== Salmo salar LOC106604359, Bifunctional epoxide hydrolase 2-like ==

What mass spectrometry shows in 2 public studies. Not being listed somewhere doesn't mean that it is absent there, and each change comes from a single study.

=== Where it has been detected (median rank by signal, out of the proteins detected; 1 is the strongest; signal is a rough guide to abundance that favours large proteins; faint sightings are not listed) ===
- telencephalon	rank 1100 of 9700 (1 study)
- blood serum	rank 290 of 440 (1 study)
- pituitary gland	rank 2700 of 9400 (1 study)
- optic tectum	rank 4200 of 9400 (1 study)
- cerebellum	rank 4500 of 9300 (1 study)
- medulla oblongata	rank 5000 of 9100 (1 study)